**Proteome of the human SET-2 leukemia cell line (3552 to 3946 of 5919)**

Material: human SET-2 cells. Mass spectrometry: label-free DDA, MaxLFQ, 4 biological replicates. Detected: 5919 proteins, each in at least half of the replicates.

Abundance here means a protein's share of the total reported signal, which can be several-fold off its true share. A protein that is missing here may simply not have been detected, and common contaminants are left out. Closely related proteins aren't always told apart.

ERGIC3 [Q9Y282]: 21 ppm; POLR1F [Q3B726]: 21 ppm; DYNLT1 [P63172]: 21 ppm; MYO5A [Q9Y4I1]: 21 ppm; CEP350 [Q5VT06]: 21 ppm; LANCL2 [Q9NS86]: 21 ppm; TBC1D23 [Q9NUY8]: 21 ppm; TOX4 [O94842]: 21 ppm; RBM5 [P52756]: 21 ppm; MIPEP [Q99797]: 21 ppm; TOPBP1 [Q92547]: 21 ppm; POLR2I [P36954]: 21 ppm; AGO1 [Q9UL18]: 21 ppm; TMEM9 [Q9P0T7]: 21 ppm; GPATCH4 [Q5T3I0]: 21 ppm; DUSP12 [Q9UNI6]: 21 ppm; KIF23 [Q02241]: 21 ppm; DDX55 [Q8NHQ9]: 21 ppm.
MRPS10 [P82664]: 21 ppm; GNAI3 [P08754]: 21 ppm; MAP2K7 [O14733]: 21 ppm; MAN1A1 [P33908]: 21 ppm; NUDCD2 [Q8WVJ2]: 21 ppm; HIGD1A [Q9Y241]: 21 ppm; SPOUT1 [Q5T280]: 21 ppm; SYNGR1 [O43759]: 21 ppm, seen in 3 of 4; RPL37 [P61927]: 21 ppm; SMARCAL1 [Q9NZC9]: 21 ppm; NOP10 [Q9NPE3]: 21 ppm; TXNRD2 [Q9NNW7]: 21 ppm; NUDT2 [P50583]: 21 ppm; PLEKHO2 [Q8TD55]: 21 ppm; CALB2 [P22676]: 21 ppm; CCZ1/CCZ1B [P86791]: 21 ppm; SMC6 [Q96SB8]: 21 ppm; UQCR10 [Q9UDW1]: 21 ppm.
ARMCX3 [Q9UH62]: 21 ppm; MRPL18 [Q9H0U6]: 21 ppm, seen in 3 of 4; TONSL [Q96HA7]: 21 ppm; RCC1L [Q96I51]: 21 ppm; PRKCD [Q05655]: 21 ppm; NDUFB3 [O43676]: 21 ppm; EIF1AD [Q8N9N8]: 20 ppm; SMAD2 [Q15796]: 20 ppm; PAK1 [Q13153]: 20 ppm; STEAP3 [Q658P3]: 20 ppm; ELP1 [O95163]: 20 ppm; CDK5RAP3 [Q96JB5]: 20 ppm; ZBTB11 [O95625]: 20 ppm; DNAJC17 [Q9NVM6]: 20 ppm; DSG2 [Q14126]: 20 ppm; LYRM7 [Q5U5X0]: 20 ppm; PISD [Q9UG56]: 20 ppm; MIER1 [Q8N108]: 20 ppm.
QTRT1 [Q9BXR0]: 20 ppm; ERBIN [Q96RT1]: 20 ppm; TTC5 [Q8N0Z6]: 20 ppm; LACTB [P83111]: 20 ppm; LRCH4 [O75427]: 20 ppm; CUSTOS [Q96C57]: 20 ppm; ITCH [Q96J02]: 20 ppm; CMTR1 [Q8N1G2]: 20 ppm; LPXN [O60711]: 20 ppm; PHKG2 [P15735]: 20 ppm; NCAPD3 [P42695]: 20 ppm; MCM3AP [O60318]: 20 ppm; DNAJB12 [Q9NXW2]: 20 ppm; NDUFAF7 [Q7L592]: 20 ppm; EIF4E2 [O60573]: 20 ppm; PTPRA [P18433]: 20 ppm; KDM5B [Q9UGL1]: 20 ppm; CDCA8 [Q53HL2]: 20 ppm.
HDAC6 [Q9UBN7]: 20 ppm; L2HGDH [Q9H9P8]: 20 ppm; DOK1 [Q99704]: 20 ppm; BRI3BP [Q8WY22]: 20 ppm; GTF3C3 [Q9Y5Q9]: 20 ppm; SIL1 [Q9H173]: 20 ppm; TCF20 [Q9UGU0]: 20 ppm; COPS7A [Q9UBW8]: 20 ppm; PAG1 [Q9NWQ8]: 20 ppm; KATNA1 [O75449]: 20 ppm; CRACD [Q6ZU35]: 20 ppm; DNMBP [Q6XZF7]: 20 ppm, seen in 3 of 4; S100A1 [P23297]: 20 ppm; IVNS1ABP [Q9Y6Y0]: 20 ppm; IMP4 [Q96G21]: 20 ppm; TTC27 [Q6P3X3]: 20 ppm; BRPF1 [P55201]: 20 ppm; AMPD3 [Q01432]: 20 ppm.
AMMECR1 [Q9Y4X0]: 20 ppm; TCF25 [Q9BQ70]: 20 ppm; NEK7 [Q8TDX7]: 20 ppm; MTHFS [P49914]: 20 ppm; STAT6 [P42226]: 20 ppm; MYLK [Q15746]: 20 ppm, seen in 3 of 4; BNIP1 [Q12981]: 20 ppm; FIS1 [Q9Y3D6]: 20 ppm; MRPL40 [Q9NQ50]: 20 ppm; COBLL1 [Q53SF7]: 20 ppm; HELZ [P42694]: 20 ppm; PTK2 [Q05397]: 20 ppm; LGALS3 [P17931]: 20 ppm; ANKRD13A [Q8IZ07]: 20 ppm; IMP3 [Q9NV31]: 20 ppm; DDHD2 [O94830]: 20 ppm; STX16 [O14662]: 20 ppm; GCFC2 [P16383]: 20 ppm.
GGT1 [P19440]: 20 ppm; PHKA2 [P46019]: 20 ppm; ZFPM1 [Q8IX07]: 20 ppm; PTPRCAP [Q14761]: 20 ppm; LPP [Q93052]: 20 ppm; GK/GK3 [P32189]: 20 ppm; KDM3B [Q7LBC6]: 20 ppm; CHAF1A [Q13111]: 19 ppm; BCKDK [O14874]: 19 ppm; GSK3A [P49840]: 19 ppm; NOPCHAP1 [Q8N5I9]: 19 ppm; NUF2 [Q9BZD4]: 19 ppm; NSD2 [O96028]: 19 ppm; ERCC6L [Q2NKX8]: 19 ppm; ARIH2 [O95376]: 19 ppm; NACC1 [Q96RE7]: 19 ppm; CALCOCO2 [Q13137]: 19 ppm; WASH3P/WASH2P/WASHC1 [C4AMC7]: 19 ppm.
COG5 [Q9UP83]: 19 ppm; TDP1 [Q9NUW8]: 19 ppm; INTS7 [Q9NVH2]: 19 ppm; RICTOR [Q6R327]: 19 ppm; PDK1 [Q15118]: 19 ppm; PPP1R11 [O60927]: 19 ppm; MTCH1 [Q9NZJ7]: 19 ppm; APOL3 [O95236]: 19 ppm; SCRN3 [Q0VDG4]: 19 ppm; MRPL41 [Q8IXM3]: 19 ppm; CTSH [P09668]: 19 ppm; ISCA2 [Q86U28]: 19 ppm; RHOT2 [Q8IXI1]: 19 ppm; PRKAB1 [Q9Y478]: 19 ppm; KIF20B [Q96Q89]: 19 ppm; DNMT3A [Q9Y6K1]: 19 ppm; CHCHD6 [Q9BRQ6]: 19 ppm; NDUFAF3 [Q9BU61]: 19 ppm.
SDE2 [Q6IQ49]: 19 ppm; PAIP2 [Q9BPZ3]: 19 ppm, seen in 3 of 4; MEPCE [Q7L2J0]: 19 ppm; CHEK1 [O14757]: 19 ppm; MRI1 [Q9BV20]: 19 ppm; MTMR6 [Q9Y217]: 19 ppm; HLA-E [P13747]: 19 ppm; UNK [Q9C0B0]: 19 ppm; NFYC [Q13952]: 19 ppm; GGA2 [Q9UJY4]: 19 ppm; ACSL1 [P33121]: 19 ppm; TAMM41 [Q96BW9]: 19 ppm; MAP7 [Q14244]: 19 ppm; ITGB7 [P26010]: 19 ppm; C12orf57 [Q99622]: 19 ppm; NARF [Q9UHQ1]: 19 ppm; RAMAC [Q9BTL3]: 19 ppm; RFTN1 [Q14699]: 19 ppm.
WDR37 [Q9Y2I8]: 19 ppm; PCLAF [Q15004]: 19 ppm; ERLEC1 [Q96DZ1]: 19 ppm; TAF4 [O00268]: 19 ppm; SHANK3 [Q9BYB0]: 19 ppm; TCF3 [P15923]: 19 ppm; SETD2 [Q9BYW2]: 19 ppm; CDK2AP1/CDK2AP2 [O14519]: 19 ppm, seen in 3 of 4; CD59 [P13987]: 19 ppm; AKT1 [P31749]: 19 ppm; PCIF1 [Q9H4Z3]: 19 ppm; CNTRL [Q7Z7A1]: 19 ppm, seen in 3 of 4; NSMCE1 [Q8WV22]: 19 ppm; PRUNE1 [Q86TP1]: 19 ppm; SLC4A2 [P04920]: 19 ppm; MED15 [Q96RN5]: 19 ppm; GGA1 [Q9UJY5]: 19 ppm; POLR2D [O15514]: 19 ppm.
EIF4EBP2 [Q13542]: 19 ppm; RABGAP1L [Q5R372]: 19 ppm; DCTN3 [O75935]: 19 ppm; TIMM17B [O60830]: 19 ppm; RNF113A [O15541]: 19 ppm; PRKAR1B [P31321]: 19 ppm; DLK1 [P80370]: 19 ppm; MRPL28 [Q13084]: 19 ppm; SURF6 [O75683]: 19 ppm; ENAH [Q8N8S7]: 19 ppm; PI4KB [Q9UBF8]: 19 ppm; PHF20L1 [A8MW92]: 19 ppm; KGD4 [P82909]: 18 ppm; MFSD10 [Q14728]: 18 ppm, seen in 3 of 4; NCEH1 [Q6PIU2]: 18 ppm; VPS37B [Q9H9H4]: 18 ppm; IBA57 [Q5T440]: 18 ppm; ZNF93 [P35789]: 18 ppm.
UBL7 [Q96S82]: 18 ppm; CEMIP2 [Q9UHN6]: 18 ppm; TSC22D4 [Q9Y3Q8]: 18 ppm; TMEM263 [Q8WUH6]: 18 ppm; ERCC5 [P28715]: 18 ppm; PLD3 [Q8IV08]: 18 ppm; BLOC1S5 [Q8TDH9]: 18 ppm; FOXRED1 [Q96CU9]: 18 ppm; C2CD5 [Q86YS7]: 18 ppm; FUT8 [Q9BYC5]: 18 ppm; BLM [P54132]: 18 ppm; BAZ2A [Q9UIF9]: 18 ppm; TAF6 [P49848]: 18 ppm; TMED7/TICAM2 [Q9Y3B3]: 18 ppm; EHD3 [Q9NZN3]: 18 ppm; RNF181 [Q9P0P0]: 18 ppm; SLMAP [Q14BN4]: 18 ppm; PANK4 [Q9NVE7]: 18 ppm.
CBX4 [O00257]: 18 ppm; CFAP298 [P57076]: 18 ppm; CDC16 [Q13042]: 18 ppm; FLAD1 [Q8NFF5]: 18 ppm; GTPBP10 [A4D1E9]: 18 ppm; KTI12 [Q96EK9]: 18 ppm; MRPL54 [Q6P161]: 18 ppm; SRBD1 [Q8N5C6]: 18 ppm; NSUN6 [Q8TEA1]: 18 ppm; MAK16 [Q9BXY0]: 18 ppm; CD81 [P60033]: 18 ppm, seen in 3 of 4; GPALPP1 [Q8IXQ4]: 18 ppm; ASPSCR1 [Q9BZE9]: 18 ppm; MKLN1 [Q9UL63]: 18 ppm; EPSTI1 [Q96J88]: 18 ppm; CA5B [Q9Y2D0]: 18 ppm; FGD3 [Q5JSP0]: 18 ppm; GALM [Q96C23]: 18 ppm.
TFR2 [Q9UP52]: 18 ppm; URB2 [Q14146]: 18 ppm; NAGA [P17050]: 18 ppm; AIF1L [Q9BQI0]: 18 ppm; RASSF2 [P50749]: 18 ppm; NSMCE2 [Q96MF7]: 18 ppm; FAM76B [Q5HYJ3]: 18 ppm; ELP2 [Q6IA86]: 18 ppm; BUD13 [Q9BRD0]: 18 ppm; CHMP1B [Q7LBR1]: 18 ppm; THTPA [Q9BU02]: 18 ppm, seen in 3 of 4; GGPS1 [O95749]: 18 ppm; PHF14 [O94880]: 17 ppm; EIF2AK4 [Q9P2K8]: 17 ppm; POLRMT [O00411]: 17 ppm; MTHFR [P42898]: 17 ppm; PIP4K2C [Q8TBX8]: 17 ppm; DHRS7B [Q6IAN0]: 17 ppm.
SGPP1 [Q9BX95]: 17 ppm; INTS2 [Q9H0H0]: 17 ppm; ASNS [P08243]: 17 ppm; ATP6V1D [Q9Y5K8]: 17 ppm; BDH2 [Q9BUT1]: 17 ppm; FES [P07332]: 17 ppm; RPS6KB1 [P23443]: 17 ppm; PPP4R3B [Q5MIZ7]: 17 ppm; DDX59 [Q5T1V6]: 17 ppm, seen in 3 of 4; REEP4 [Q9H6H4]: 17 ppm; PEX3 [P56589]: 17 ppm; CA8 [P35219]: 17 ppm; SETDB1 [Q15047]: 17 ppm; THNSL1 [Q8IYQ7]: 17 ppm; GIPC1 [O14908]: 17 ppm; ABCC1 [P33527]: 17 ppm; SETD1A [O15047]: 17 ppm; RBM33 [Q96EV2]: 17 ppm.
EPM2AIP1 [Q7L775]: 17 ppm; CCDC137 [Q6PK04]: 17 ppm; POM121 [Q96HA1]: 17 ppm; MYEF2 [Q9P2K5]: 17 ppm; EXOC6 [Q8TAG9]: 17 ppm; KNOP1 [Q1ED39]: 17 ppm; ZFP91 [Q96JP5]: 17 ppm; MRPS14 [O60783]: 17 ppm; KIAA2013 [Q8IYS2]: 17 ppm; GNPAT [O15228]: 17 ppm; LHPP [Q9H008]: 17 ppm; COG2 [Q14746]: 17 ppm; MT-ND4 [P03905]: 17 ppm; USE1 [Q9NZ43]: 17 ppm; SACS [Q9NZJ4]: 17 ppm; BUB1 [O43683]: 17 ppm; CAPN7 [Q9Y6W3]: 17 ppm; SLC7A1 [P30825]: 17 ppm.
LCMT1 [Q9UIC8]: 17 ppm; RNASEH2C [Q8TDP1]: 17 ppm; OSBPL11 [Q9BXB4]: 17 ppm; CARD8 [Q9Y2G2]: 17 ppm; MED14 [O60244]: 17 ppm; RBM7 [Q9Y580]: 17 ppm; PPP4C [P60510]: 17 ppm; GOSR1 [O95249]: 17 ppm; USP32 [Q8NFA0]: 17 ppm; POU2F1 [P14859]: 17 ppm; ATG9A [Q7Z3C6]: 17 ppm; RRAS [P10301]: 17 ppm; TMED8 [Q6PL24]: 17 ppm; DIS3L [Q8TF46]: 17 ppm; INTS12 [Q96CB8]: 17 ppm; FAM210A [Q96ND0]: 17 ppm; DNTTIP1 [Q9H147]: 17 ppm; PIEZO1 [Q92508]: 17 ppm.
TARBP2 [Q15633]: 17 ppm; ABLIM1 [O14639]: 17 ppm, seen in 2 of 4; KIF13B [Q9NQT8]: 17 ppm, seen in 3 of 4; SPINDOC [Q9BUA3]: 17 ppm; AKAP13 [Q12802]: 17 ppm; ERAL1 [O75616]: 17 ppm; BRWD1 [Q9NSI6]: 17 ppm; CDKAL1 [Q5VV42]: 17 ppm; ARID3B [Q8IVW6]: 17 ppm; NELFE [P18615]: 17 ppm; DDX31 [Q9H8H2]: 17 ppm; FGFR1OP2 [Q9NVK5]: 17 ppm; SMG1 [Q96Q15]: 17 ppm; TPRKB [Q9Y3C4]: 17 ppm; NCBP2 [P52298]: 17 ppm; YEATS4 [O95619]: 17 ppm; DIAPH2 [O60879]: 17 ppm; CNOT4 [O95628]: 17 ppm.
COA3 [Q9Y2R0]: 17 ppm; TRAPPC4 [Q9Y296]: 17 ppm; TRPV2 [Q9Y5S1]: 16 ppm; SAMHD1 [Q9Y3Z3]: 16 ppm; DNAJC21 [Q5F1R6]: 16 ppm; ATP6AP1 [Q15904]: 16 ppm; MRPL23 [Q16540]: 16 ppm; THEMIS2 [Q5TEJ8]: 16 ppm; CCNA2 [P20248]: 16 ppm; DDA1 [Q9BW61]: 16 ppm; ILVBL [A1L0T0]: 16 ppm; SFXN4 [Q6P4A7]: 16 ppm; IFIT3 [O14879]: 16 ppm; PBX2 [P40425]: 16 ppm; ACSF3 [Q4G176]: 16 ppm; ZNF574 [Q6ZN55]: 16 ppm; RPUSD3 [Q6P087]: 16 ppm; DDX28 [Q9NUL7]: 16 ppm.
FNBP4 [Q8N3X1]: 16 ppm; BRD8 [Q9H0E9]: 16 ppm; BLTP3A [Q6BDS2]: 16 ppm; ITSN1 [Q15811]: 16 ppm; ZMAT2 [Q96NC0]: 16 ppm, seen in 3 of 4; DDX19B [Q9UMR2]: 16 ppm; HARS2 [P49590]: 16 ppm; FKBP15 [Q5T1M5]: 16 ppm; YES1 [P07947]: 16 ppm; PNO1 [Q9NRX1]: 16 ppm; PPP2R5E [Q16537]: 16 ppm; BRD7 [Q9NPI1]: 16 ppm; TMEM11 [P17152]: 16 ppm; MAPK8IP3 [Q9UPT6]: 16 ppm; NUDT9 [Q9BW91]: 16 ppm; GSDMD [P57764]: 16 ppm; RPL22L1 [Q6P5R6]: 16 ppm; MKNK1 [Q9BUB5]: 16 ppm.
DPAGT1 [Q9H3H5]: 16 ppm; ZNF622 [Q969S3]: 16 ppm; RALB [P11234]: 16 ppm; PSEN1 [P49768]: 16 ppm; LRRC57 [Q8N9N7]: 16 ppm; VAMP7 [P51809]: 16 ppm; WBP4 [O75554]: 16 ppm; TMEM192 [Q8IY95]: 16 ppm; UBR2 [Q8IWV8]: 16 ppm; CHMP6 [Q96FZ7]: 16 ppm; UBR3 [Q6ZT12]: 16 ppm; CHMP4A [Q9BY43]: 16 ppm; RYBP [Q8N488]: 16 ppm; NDUFA3 [O95167]: 16 ppm, seen in 3 of 4; RB1CC1 [Q8TDY2]: 16 ppm; VPS8 [Q8N3P4]: 16 ppm; KHNYN [O15037]: 16 ppm, seen in 3 of 4; TACC2 [O95359]: 16 ppm.
DMAP1 [Q9NPF5]: 16 ppm; QTRT2 [Q9H974]: 16 ppm; STX12 [Q86Y82]: 16 ppm; AKAP11 [Q9UKA4]: 16 ppm; MGAT2 [Q10469]: 16 ppm; SRPK2 [P78362]: 16 ppm, seen in 3 of 4; PAN3 [Q58A45]: 16 ppm; ATE1 [O95260]: 16 ppm; SENP3 [Q9H4L4]: 16 ppm; ALKBH2 [Q6NS38]: 16 ppm, seen in 3 of 4; RFX1 [P22670]: 16 ppm; MAOA [P21397]: 16 ppm; FCHSD2 [O94868]: 16 ppm; GET4 [Q7L5D6]: 16 ppm; CDC23 [Q9UJX2]: 16 ppm; RAB33A [Q14088]: 16 ppm; TUT7 [Q5VYS8]: 16 ppm.